== Suz12-associated chromatin proteins in mouse embryonic stem cells grown in 2i versus serum ==

Mouse 46C embryonic stem cells were grown either in 2i medium or in serum. 2i medium contains MEK and GSK3 inhibitors and holds the cells in a naive ground state resembling the pre-implantation inner cell mass. Serum culture gives a state closer to the post-implantation epiblast. From each condition, chromatin was immunoprecipitated with an antibody against the PRC2 subunit Suz12. Proteins on the captured DNA fragments were then purified through biotinylation of the DNA ends (ChIP-SICAP) and compared using SILAC labelling with a label swap.

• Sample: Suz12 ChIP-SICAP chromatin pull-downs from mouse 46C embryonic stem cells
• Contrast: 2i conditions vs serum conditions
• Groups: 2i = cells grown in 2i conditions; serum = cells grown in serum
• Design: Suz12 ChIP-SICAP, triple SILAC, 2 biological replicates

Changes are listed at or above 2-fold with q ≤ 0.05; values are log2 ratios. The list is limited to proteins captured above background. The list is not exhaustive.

Of 252 proteins tested, 3 were higher and 1 lower in “2i” than in “serum”.

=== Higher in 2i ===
Histone H1.1 (H1-1) [P43275]: +1.4, 2/2 agree; Histone H1.2 (H1-2) [P15864]: +1.3, 2/2 agree; Centromere protein V (Cenpv) [Q9CXS4]: +1.1, 2/2 agree.

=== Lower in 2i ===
E3 ubiquitin-protein ligase RING2 (Rnf2) [Q9CQJ4]: -1.2, 2/2 agree.

Few proteins differ between the conditions. Linker histones H1.1 and H1.2 and centromere protein V are higher in 2i, while the PRC1 ligase Rnf2 is lower. Because ChIP-SICAP measures co-occupancy on chromatin, these differences can reflect changes in how much Suz12-bound chromatin is recovered as well as changes in composition.